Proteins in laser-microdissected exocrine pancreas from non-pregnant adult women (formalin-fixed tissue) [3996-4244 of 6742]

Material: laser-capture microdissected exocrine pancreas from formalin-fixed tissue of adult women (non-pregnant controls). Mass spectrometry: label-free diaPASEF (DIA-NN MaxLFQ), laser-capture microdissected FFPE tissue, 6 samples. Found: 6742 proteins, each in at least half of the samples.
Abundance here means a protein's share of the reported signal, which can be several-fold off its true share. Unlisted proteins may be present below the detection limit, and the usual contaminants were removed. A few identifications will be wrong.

Rank	Gene	Amount (ppm)	Detected in
3996	POLR1G	22	6/6
3997	CAMSAP3	22	6/6
3998	EPDR1	22	6/6
3999	FMR1	22	6/6
4000	NCBP3	22	6/6
4001	IQSEC1	22	6/6
4002	CTSA	22	6/6
4003	RSRC2	22	6/6
4004	WDR59	22	6/6
4005	BCR	22	6/6
4006	ACACA	22	6/6
4007	WDR44	22	6/6
4008	PPID	22	6/6
4009	SLC2A3/SLC2A14	22	5/6
4010	PAF1	22	6/6
4011	STK26	22	5/6
4012	MARK2	22	6/6
4013	PLOD1	22	6/6
4014	ARID1B	22	6/6
4015	FMO1	22	6/6
4016	PIP5K1C	22	6/6
4017	STAM	22	6/6
4018	MARCHF5	22	6/6
4019	USP19	22	6/6
4020	TSSC4	22	6/6
4021	PRRC2B	22	6/6
4022	TIMM23	22	6/6
4023	COMMD4	22	6/6
4024	SLFN5	22	6/6
4025	SRSF12	22	6/6
4026	FADD	22	6/6
4027	GTF3C3	22	6/6
4028	LGALS7	22	3/6
4029	LSM4	22	6/6
4030	USP4	22	6/6
4031	GDF10	22	5/6
4032	SNX33	22	6/6
4033	SERPINI1	22	6/6
4034	AGT	22	5/6
4035	AFAP1L2	22	6/6
4036	EEF2K	22	6/6
4037	DDX56	22	6/6
4038	NHSL3	22	6/6
4039	BRAT1	22	6/6
4040	FASTKD2	22	6/6
4041	TAMM41	22	6/6
4042	PHF2	22	6/6
4043	ORM2	22	5/6
4044	MEF2D	22	6/6
4045	TPPP	22	6/6
4046	CHLSN	22	6/6
4047	KIF21A	22	6/6
4048	SDAD1	22	6/6
4049	KLC2	22	6/6
4050	GATB	22	6/6
4051	PEX11B	22	6/6
4052	TMEM68	22	6/6
4053	DST	22	6/6
4054	SPG21	22	6/6
4055	TOR1B	22	6/6
4056	RCN2	22	6/6
4057	MRPL11	22	6/6
4058	ARSB	22	6/6
4059	VPS26C	22	6/6
4060	INTS8	22	6/6
4061	UBE2J1	22	6/6
4062	CTDSP1	22	6/6
4063	LSM12	22	6/6
4064	LDHAL6B	22	6/6
4065	DIP2A	22	6/6
4066	TRIM47	22	6/6
4067	PDE3A	22	6/6
4068	ITPR3	22	6/6
4069	NOL11	22	6/6
4070	RPL3L	22	6/6
4071	KIAA2013	22	6/6
4072	MOB4	22	6/6
4073	EMC10	22	6/6
4074	HSPA4L	22	6/6
4075	EXOC6	22	6/6
4076	SEMA4B	22	6/6
4077	ERBIN	22	6/6
4078	RINT1	22	6/6
4079	ATPAF1	22	6/6
4080	SLC27A2	22	6/6
4081	FRMD8	22	6/6
4082	TRMT112	22	6/6
4083	STX6	22	6/6
4084	SNX15	22	6/6
4085	DBN1	22	6/6
4086	SLC7A1	22	6/6
4087	DDR1	22	6/6
4088	SARG	21	6/6
4089	PSEN1	21	6/6
4090	ALKBH4	21	6/6
4091	NLN	21	6/6
4092	DPH1	21	6/6
4093	BAG1	21	6/6
4094	TIGAR	21	6/6
4095	SMS	21	6/6
4096	SLTM	21	6/6
4097	IFIT3	21	6/6
4098	CLDN1	21	6/6
4099	HSBP1	21	6/6
4100	WDFY1	21	6/6
4101	FAM169A	21	6/6
4102	MKNK1	21	6/6
4103	POLR3A	21	6/6
4104	OSBPL9	21	6/6
4105	DNAJC17	21	6/6
4106	WDR24	21	6/6
4107	THOC1	21	6/6
4108	SCYL2	21	6/6
4109	LRRC20	21	6/6
4110	LIPA	21	6/6
4111	JMJD6	21	6/6
4112	ZZEF1	21	6/6
4113	SIRT5	21	6/6
4114	NIFK	21	6/6
4115	MRPL2	21	6/6
4116	TYK2	21	6/6
4117	CA12	21	5/6
4118	METTL14	21	6/6
4119	SUDS3	21	6/6
4120	FMO3	21	6/6
4121	PHF1	21	6/6
4122	CRTAP	21	6/6
4123	C1orf122	21	6/6
4124	PREPL	21	5/6
4125	PTPRC	21	6/6
4126	DIS3L2	21	6/6
4127	ZFYVE19	21	6/6
4128	SLC25A45	21	6/6
4129	GSPT2	21	6/6
4130	ACP3	21	5/6
4131	RRP15	21	6/6
4132	PITPNM1	21	6/6
4133	FTCD	21	4/6
4134	CLCN7	21	6/6
4135	NUDT2	21	6/6
4136	OCRL	21	6/6
4137	MTMR9	21	6/6
4138	GTF2E1	21	6/6
4139	SH3YL1	21	6/6
4140	LGALS8	21	6/6
4141	XIAP	21	6/6
4142	MMAA	21	6/6
4143	FRK	21	6/6
4144	HNRNPLL	21	6/6
4145	MEPCE	21	6/6
4146	OPTN	21	6/6
4147	HMGN5	21	6/6
4148	RFC1	21	6/6
4149	LRCH4	21	6/6
4150	PHF14	21	6/6
4151	AGO3	21	6/6
4152	DGUOK	21	6/6
4153	TGFBRAP1	21	6/6
4154	DUSP12	21	6/6
4155	ZHX1	21	5/6
4156	PHIP	21	6/6
4157	FAM98C	21	6/6
4158	AFTPH	21	6/6
4159	DNAJC2	21	6/6
4160	INTS6	21	6/6
4161	GNG5	21	6/6
4162	ARHGEF37	21	6/6
4163	PPIL3	21	6/6
4164	TRIM4	21	6/6
4165	TOP3B	21	6/6
4166	NISCH	21	6/6
4167	PTPMT1	21	6/6
4168	TUBGCP6	21	6/6
4169	ABLIM1	21	6/6
4170	GGA1	21	6/6
4171	SYNE1	21	6/6
4172	WARS2	21	6/6
4173	ITFG1	21	6/6
4174	S100A14	21	6/6
4175	RAB43	21	6/6
4176	PLEKHA2	21	6/6
4177	GRN	21	6/6
4178	R3HCC1	21	6/6
4179	CD74	21	6/6
4180	PPP2R1B	21	6/6
4181	SLC7A2	21	6/6
4182	ATOX1	21	6/6
4183	SNX7	21	6/6
4184	SLC7A5	21	6/6
4185	DHX32	21	6/6
4186	PUM3	21	6/6
4187	SLC16A7	21	6/6
4188	KMT2C	21	6/6
4189	FXR2	21	6/6
4190	TFB1M	21	6/6
4191	METAP1	21	6/6
4192	B3GAT3	21	6/6
4193	TBRG4	21	6/6
4194	RMDN1	21	6/6
4195	NUP188	21	6/6
4196	TUSC2	21	6/6
4197	ELOA	21	6/6
4198	CRMP1	21	6/6
4199	HMG20A	21	6/6
4200	CLYBL	21	6/6
4201	ABR	21	6/6
4202	GEMIN5	21	6/6
4203	ARHGAP12	21	6/6
4204	GATAD2A	21	6/6
4205	CNOT10	20	6/6
4206	MMP2	20	6/6
4207	BCAS2	20	6/6
4208	TMEM70	20	6/6
4209	RPS6KA1	20	6/6
4210	APP	20	6/6
4211	DEPTOR	20	6/6
4212	TMOD1	20	6/6
4213	DIDO1	20	6/6
4214	PPP2R5C	20	6/6
4215	MRPL10	20	6/6
4216	CUX1	20	6/6
4217	CYB5R2	20	6/6
4218	DIMT1	20	6/6
4219	ABCC6	20	6/6
4220	RBM26	20	6/6
4221	BASP1	20	6/6
4222	GGPS1	20	6/6
4223	SREK1	20	6/6
4224	YAP1	20	6/6
4225	RHBDD2	20	6/6
4226	MRPL47	20	6/6
4227	MRPL45	20	6/6
4228	MMRN2	20	6/6
4229	OAS3	20	6/6
4230	TMF1	20	6/6
4231	PLEKHF2	20	6/6
4232	TRMT1	20	6/6
4233	ZNG1A	20	6/6
4234	SORT1	20	6/6
4235	TTC21B	20	6/6
4236	MDC1	20	6/6
4237	UBL3	20	6/6
4238	KIFBP	20	6/6
4239	UBQLN4	20	6/6
4240	RMDN2	20	6/6
4241	WIPI2	20	6/6
4242	FUT8	20	6/6
4243	ELP2	20	6/6
4244	TFCP2	20	6/6